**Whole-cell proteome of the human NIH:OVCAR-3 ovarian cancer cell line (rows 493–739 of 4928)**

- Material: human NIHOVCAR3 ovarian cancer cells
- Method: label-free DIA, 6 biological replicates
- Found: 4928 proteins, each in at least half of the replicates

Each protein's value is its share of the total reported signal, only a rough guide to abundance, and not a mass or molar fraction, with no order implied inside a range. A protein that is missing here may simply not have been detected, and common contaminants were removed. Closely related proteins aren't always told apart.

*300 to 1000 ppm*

| Gene | Description |
| --- | --- |
| ABCF1 | ATP-binding cassette sub-family F member 1 |
| EBP | 3-beta-hydroxysteroid-Delta(8),Delta(7)-isomerase |
| EIF4G2 | Eukaryotic translation initiation factor 4 gamma 2 |
| EPRS1 | Bifunctional glutamate/proline--tRNA ligase |
| FABP5 | Fatty acid-binding protein 5 |
| FKBP1A | Peptidyl-prolyl cis-trans isomerase FKBP1A |
| G3BP1 | Ras GTPase-activating protein-binding protein 1 |
| GDI2 | Rab GDP dissociation inhibitor beta |
| IPO4 | Importin-4 |
| NARS1 | Asparagine--tRNA ligase, cytoplasmic |
| NUMA1 | Nuclear mitotic apparatus protein 1 |
| PSMD1 | 26S proteasome non-ATPase regulatory subunit 1 |
| RCN1 | Reticulocalbin-1 |
| RDH14 | Retinol dehydrogenase 14 |
| VAPA | Vesicle-associated membrane protein-associated protein A |

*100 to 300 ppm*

| Gene | Name |
| --- | --- |
| AAMDC | Mth938 domain-containing protein |
| ACOX1 | Peroxisomal acyl-coenzyme A oxidase 1 |
| ACTR2 | Actin-related protein 2 |
| ACTR3 | Actin-related protein 3 |
| ADH5 | Alcohol dehydrogenase class-3 |
| ADRM1 | Proteasomal ubiquitin receptor ADRM1 |
| AIMP2 | Aminoacyl tRNA synthase complex-interacting multifunctional protein 2 |
| AKR1A1 | Aldo-keto reductase family 1 member A1 |
| ALYREF | THO complex subunit 4 |
| ANP32E | Acidic leucine-rich nuclear phosphoprotein 32 family member E |
| ARF1 | ADP-ribosylation factor 1 |
| ARL3 | ADP-ribosylation factor-like protein 3 |
| ARPC1B | Actin-related protein 2/3 complex subunit 1B |
| ARPC2 | Actin-related protein 2/3 complex subunit 2 |
| ARPC5 | Actin-related protein 2/3 complex subunit 5 |
| ASAH1 | Acid ceramidase |
| ATP5F1C | ATP synthase F(1) complex subunit gamma, mitochondrial |
| ATP5F1D | ATP synthase F(1) complex subunit delta, mitochondrial |
| ATP5PD | ATP synthase peripheral stalk subunit d, mitochondrial |
| ATP6V1B2 | V-type proton ATPase subunit B, brain isoform |
| BCAP31 | B-cell receptor-associated protein 31 |
| BSG | Basigin |
| BZW1 | eIF5-mimic protein 2 |
| CAD | Multifunctional protein CAD |
| CALM1/CALM2/CALM3 | Calmodulin-1 |
| CAP1 | Adenylyl cyclase-associated protein 1 |
| CAPN2 | Calpain-2 catalytic subunit |
| CAT | Catalase |
| CBR1 | Carbonyl reductase [NADPH] 1 |
| CBX1 | Chromobox protein homolog 1 |
| CCAR2 | Cell cycle and apoptosis regulator protein 2 |
| CDH6 | Cadherin-6 |
| CKMT1A | Creatine kinase U-type, mitochondrial |
| CNN2 | Calponin-2 |
| COPB1 | Coatomer subunit beta |
| CORO1B | Coronin-1B |
| COX5B | Cytochrome c oxidase subunit 5B, mitochondrial |
| CSRP1 | Cysteine and glycine-rich protein 1 |
| CTNNB1 | Catenin beta-1 |
| CUL5 | Cullin-5 |
| CYCS | Cytochrome c |
| DCDC2 | Doublecortin domain-containing protein 2 |
| DDAH1 | N(G),N(G)-dimethylarginine dimethylaminohydrolase 1 |
| DDB1 | DNA damage-binding protein 1 |
| DDX1 | ATP-dependent RNA helicase DDX1 |
| DDX3X | ATP-dependent RNA helicase DDX3X |
| DDX54 | ATP-dependent RNA helicase DDX54 |
| DECR1 | 2,4-dienoyl-CoA reductase [(3E)-enoyl-CoA-producing], mitochondrial |
| DHX15 | ATP-dependent RNA helicase DHX15 |
| DLST | Dihydrolipoyllysine-residue succinyltransferase component of 2-oxoglutarate dehydrogenase complex, mitochondrial |
| ECHS1 | Enoyl-CoA hydratase, mitochondrial |
| EHD4 | EH domain-containing protein 4 |
| EIF2A | Eukaryotic translation initiation factor 2A |
| EIF2S1 | Eukaryotic translation initiation factor 2 subunit 1 |
| EIF2S2 | Eukaryotic translation initiation factor 2 subunit 2 |
| EIF3A | Eukaryotic translation initiation factor 3 subunit A |
| EIF3C | Eukaryotic translation initiation factor 3 subunit C |
| EIF3F | Eukaryotic translation initiation factor 3 subunit F |
| EIF3G | Eukaryotic translation initiation factor 3 subunit G |
| EIF3J | Eukaryotic translation initiation factor 3 subunit J |
| EIF4A2 | Eukaryotic initiation factor 4A-II |
| EIF4H | Eukaryotic translation initiation factor 4H |
| EIF5 | Eukaryotic translation initiation factor 5 |
| ELAVL1 | ELAV-like protein 1 |
| ENAH | Protein enabled homolog |
| EPS8L2 | Epidermal growth factor receptor kinase substrate 8-like protein 2 |
| ETFB | Electron transfer flavoprotein subunit beta |
| FAF2 | FAS-associated factor 2 |
| FAM98B | Protein FAM98B |
| FDPS | Farnesyl pyrophosphate synthase |
| FKBP2 | Peptidyl-prolyl cis-trans isomerase FKBP2 |
| FTSJ3 | pre-rRNA 2'-O-ribose RNA methyltransferase FTSJ3 |
| GARS1 | Glycine--tRNA ligase |
| GFM1 | Elongation factor G, mitochondrial |
| GFUS | GDP-L-fucose synthase |
| GHITM | Growth hormone-inducible transmembrane protein |
| GLUD1/GLUD2 | Glutamate dehydrogenase 1, mitochondrial |
| GNB1 | Guanine nucleotide-binding protein G(I)/G(S)/G(T) subunit beta-1 |
| GOT1 | Aspartate aminotransferase, cytoplasmic |
| GSR | Glutathione reductase, mitochondrial |
| GYG1 | Glycogenin-1 |
| H1-3 | Histone H1.3 |
| HADHA | Trifunctional enzyme subunit alpha, mitochondrial |
| HARS1 | Histidine--tRNA ligase, cytoplasmic |
| HEXB | Beta-hexosaminidase subunit beta |
| HMGB1 | High mobility group protein B1 |
| HNRNPAB | Heterogeneous nuclear ribonucleoprotein A/B |
| HNRNPH3 | Heterogeneous nuclear ribonucleoprotein H3 |
| HNRNPL | Heterogeneous nuclear ribonucleoprotein L |
| HSD17B10 | 3-hydroxyacyl-CoA dehydrogenase type-2 |
| HSD17B4 | Peroxisomal multifunctional enzyme type 2 |
| HSPH1 | Heat shock protein 105 kDa |
| IARS1 | Isoleucine--tRNA ligase, cytoplasmic |
| IDE | Insulin-degrading enzyme |
| IL18 | Interleukin-18 |
| ILF3 | Interleukin enhancer-binding factor 3 |
| IPO7 | Importin-7 |
| ITGB1 | Integrin beta-1 |
| KHSRP | Far upstream element-binding protein 2 |
| KIF5B | Kinesin-1 heavy chain |
| LAMP1 | Lysosome-associated membrane glycoprotein 1 |
| LAMTOR1 | Ragulator complex protein LAMTOR1 |
| LAP3 | Cytosol aminopeptidase |
| LARS1 | Leucine--tRNA ligase, cytoplasmic |
| LGALS3 | Galectin-3 |
| LMAN1 | Protein ERGIC-53 |
| LRRC47 | Leucine-rich repeat-containing protein 47 |
| LSM3 | U6 snRNA-associated Sm-like protein LSm3 |
| MAD2L1 | Mitotic spindle assembly checkpoint protein MAD2A |
| MAL2 | Protein MAL2 |
| MAPK1 | Mitogen-activated protein kinase 1 |
| MAPRE1 | Microtubule-associated protein RP/EB family member 1 |
| MAT2A | S-adenosylmethionine synthase isoform type-2 |
| MCM2 | DNA replication licensing factor MCM2 |
| MCM3 | DNA replication licensing factor MCM3 |
| ME1 | NADP-dependent malic enzyme |
| MIX23 | Protein MIX23 |
| MSN | Moesin |
| MTHFD2 | Bifunctional methylenetetrahydrofolate dehydrogenase/cyclohydrolase, mitochondrial |
| MYO1C | Unconventional myosin-Ic |
| NASP | Nuclear autoantigenic sperm protein |
| NAT10 | RNA cytidine acetyltransferase |
| NDUFB11 | NADH dehydrogenase [ubiquinone] 1 beta subcomplex subunit 11, mitochondrial |
| NEDD8 | Ubiquitin-like protein NEDD8 |
| NPEPPS | Puromycin-sensitive aminopeptidase |
| NRAS/KRAS | GTPase NRas |
| OAT | Ornithine aminotransferase, mitochondrial |
| PAFAH1B3 | Platelet-activating factor acetylhydrolase IB subunit alpha1 |
| PAK2 | Serine/threonine-protein kinase PAK 2 |
| PBDC1 | Protein PBDC1 |
| PCNP | PEST proteolytic signal-containing nuclear protein |
| PDCD6IP | Programmed cell death 6-interacting protein |
| PDCL3 | Phosducin-like protein 3 |
| PDXK | Pyridoxal kinase |
| PEBP1 | Phosphatidylethanolamine-binding protein 1 |
| PEPD | Xaa-Pro dipeptidase |
| PGLS | 6-phosphogluconolactonase |
| PGM2L1 | Glucose 1,6-bisphosphate synthase |
| PIP4K2C | Phosphatidylinositol 5-phosphate 4-kinase type-2 gamma |
| PLEC | Plectin |
| PPFIBP1 | Liprin-beta-1 |
| PPP1CC/PPP1CA/PPP1CB | Serine/threonine-protein phosphatase PP1-gamma catalytic subunit |
| PPP2R1A | Serine/threonine-protein phosphatase 2A 65 kDa regulatory subunit A alpha isoform |
| PRPF19 | Pre-mRNA-processing factor 19 |
| PSMA5 | Proteasome subunit alpha type-5 |
| PSMB4 | Proteasome subunit beta type-4 |
| PSMC3 | 26S proteasome regulatory subunit 6A |
| PSMC5 | 26S proteasome regulatory subunit 8 |
| PSMD13 | 26S proteasome non-ATPase regulatory subunit 13 |
| PSMD14 | 26S proteasome non-ATPase regulatory subunit 14 |
| PSMD4 | 26S proteasome non-ATPase regulatory subunit 4 |
| PSME2 | Proteasome activator complex subunit 2 |
| PSPH | Phosphoserine phosphatase |
| PUF60 | Poly(U)-binding-splicing factor PUF60 |
| PUM3 | Pumilio homolog 3 |
| RAB18 | Ras-related protein Rab-18 |
| RAB2A/RAB2B | Ras-related protein Rab-2A |
| RAC1 | Ras-related C3 botulinum toxin substrate 1 |
| RAD23B | UV excision repair protein RAD23 homolog B |
| RALY | RNA-binding protein Raly |
| RAP1GAP2 | Rap1 GTPase-activating protein 2 |
| RARS1 | Arginine--tRNA ligase, cytoplasmic |
| RBM14 | RNA-binding protein 14 |
| RBMX | RNA-binding motif protein, X chromosome |
| RCC1 | Regulator of chromosome condensation |
| RNH1 | Ribonuclease inhibitor |
| RPL35A | Large ribosomal subunit protein eL33 |
| RPL36A | Large ribosomal subunit protein eL42 |
| RPL37A | Large ribosomal subunit protein eL43 |
| RPS10 | Small ribosomal subunit protein eS10 |
| RPS20 | Small ribosomal subunit protein uS10 |
| RSF1 | Remodeling and spacing factor 1 |
| RTCB | RNA-splicing ligase RtcB homolog |
| RTRAF | RNA transcription, translation and transport factor protein |
| S100A13 | Protein S100-A13 |
| SAR1A | Small COPII coat GTPase SAR1A |
| SARNP | SAP domain-containing ribonucleoprotein |
| SARS1 | Serine--tRNA ligase, cytoplasmic |
| SCRN1 | Secernin-1 |
| SDHB | Succinate dehydrogenase [ubiquinone] iron-sulfur subunit, mitochondrial |
| SEC16A | Protein transport protein Sec16A |
| SEC61A1 | Protein transport protein Sec61 subunit alpha isoform 1 |
| SEPTIN2 | Septin-2 |
| SEPTIN7 | Septin-7 |
| SEPTIN9 | Septin-9 |
| SF3B3 | Splicing factor 3B subunit 3 |
| SLC25A13 | Electrogenic aspartate/glutamate antiporter SLC25A13, mitochondrial |
| SMC1A | Structural maintenance of chromosomes protein 1A |
| SMC5 | Structural maintenance of chromosomes protein 5 |
| SNRPD1 | Small nuclear ribonucleoprotein Sm D1 |
| SRM | Spermidine synthase |
| SRP14 | Signal recognition particle 14 kDa protein |
| SRP9 | Signal recognition particle 9 kDa protein |
| SSBP1 | Single-stranded DNA-binding protein, mitochondrial |
| SSR1 | Translocon-associated protein subunit alpha |
| ST13 | Hsc70-interacting protein |
| STOML2 | Stomatin-like protein 2, mitochondrial |
| STT3A | Dolichyl-diphosphooligosaccharide--protein glycosyltransferase subunit STT3A |
| SUPT4H1 | Transcription elongation factor SPT4 |
| TCEA1 | Transcription elongation factor A protein 1 |
| TERF2IP | Telomeric repeat-binding factor 2-interacting protein 1 |
| THRAP3 | Thyroid hormone receptor-associated protein 3 |
| TIA1/TIAL1 | Cytotoxic granule associated RNA binding protein TIA1 |
| TLN1 | Talin-1 |
| TM9SF3 | Transmembrane 9 superfamily member 3 |
| TMED7 | Transmembrane emp24 domain-containing protein 7 |
| TMEM109 | Voltage-gated monoatomic cation channel TMEM109 |
| TNKS1BP1 | 182 kDa tankyrase-1-binding protein |
| TNPO2/TNPO1 | Transportin-2 |
| TOP1 | DNA topoisomerase 1 |
| TOP2A | DNA topoisomerase 2-alpha |
| TP53BP1 | TP53-binding protein 1 |
| TPR | Nucleoprotein TPR |
| TWF1 | Twinfilin-1 |
| U2AF2 | Splicing factor U2AF 65 kDa subunit |
| UBE2K | Ubiquitin-conjugating enzyme E2 K |
| UBE2L3 | Ubiquitin-conjugating enzyme E2 L3 |
| UBE2M | NEDD8-conjugating enzyme Ubc12 |
| UBE2V2 | Ubiquitin-conjugating enzyme E2 variant 2 |
| UGDH | UDP-glucose 6-dehydrogenase |
| UGGT1 | UDP-glucose:glycoprotein glucosyltransferase 1 |
| UGP2 | UTP--glucose-1-phosphate uridylyltransferase |
| UQCRC1 | Cytochrome b-c1 complex subunit 1, mitochondrial |
| UQCRC2 | Cytochrome b-c1 complex subunit 2, mitochondrial |
| VARS1 | Valine--tRNA ligase |
| VMA21 | Vacuolar ATPase assembly integral membrane protein VMA21 |
| VPS26A | Vacuolar protein sorting-associated protein 26A |
| VTA1 | Vacuolar protein sorting-associated protein VTA1 homolog |
| XPO1 | Exportin-1 |
| XPO7 | Exportin-7 |
| YARS1 | Tyrosine--tRNA ligase, cytoplasmic |
| YWHAH | 14-3-3 protein eta |